110678204 H15 domain-containing protein, Aedes aegypti [A0A6I8TV54]

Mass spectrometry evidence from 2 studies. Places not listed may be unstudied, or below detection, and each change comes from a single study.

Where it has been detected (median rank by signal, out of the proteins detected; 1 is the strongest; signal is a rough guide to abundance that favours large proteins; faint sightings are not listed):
  testis (Aedes aegypti with Wolbachia pipientis) | rank 230 of 2400 (1 study)
  Aag-2 cells (Aedes aegypti with Chikungunya virus) | rank 320 of 1300 (1 study)
  Aag-2 cells | rank 360 of 1400 (1 study)

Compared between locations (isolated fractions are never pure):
  early embryo vs testis, in Aedes aegypti: quantified only in testis (n=3)